# ASI2 (Protein ASI2), Saccharomyces cerevisiae [P53895]

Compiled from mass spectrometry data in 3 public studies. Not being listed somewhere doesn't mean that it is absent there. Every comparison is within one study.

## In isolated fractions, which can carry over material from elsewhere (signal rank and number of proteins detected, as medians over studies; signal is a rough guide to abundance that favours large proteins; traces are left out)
* cultured cells, soluble fraction | rank 640 of 2700 (1 study)

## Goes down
* desiccated and rehydrated soluble fraction vs total lysate [clarified lysate of Saccharomyces cerevisiae BY4742 cells from log-phase culture]: quantified only in total lysate (n=3)

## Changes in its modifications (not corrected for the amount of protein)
* S70 phosphorylation (P53895): nitrogen starvation vs exponential growth, wild type [Saccharomyces cerevisiae wild-type cells grown in synthetic dextrose complete medium]: 1.6x lower (n=6)